## LPU83_1952, Putative conserved protein in Rhizobium favelukesii

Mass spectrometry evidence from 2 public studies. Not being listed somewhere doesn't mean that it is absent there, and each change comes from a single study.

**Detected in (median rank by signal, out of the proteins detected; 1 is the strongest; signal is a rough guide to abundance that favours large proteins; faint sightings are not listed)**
  cultured cells: rank 940 of 3300 (1 study)

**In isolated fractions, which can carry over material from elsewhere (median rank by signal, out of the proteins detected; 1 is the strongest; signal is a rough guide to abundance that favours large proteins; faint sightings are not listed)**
  cultured cells, membranes: rank 260 of 2800 (1 study)
  cultured cells, cytosol: rank 260 of 1800 (1 study)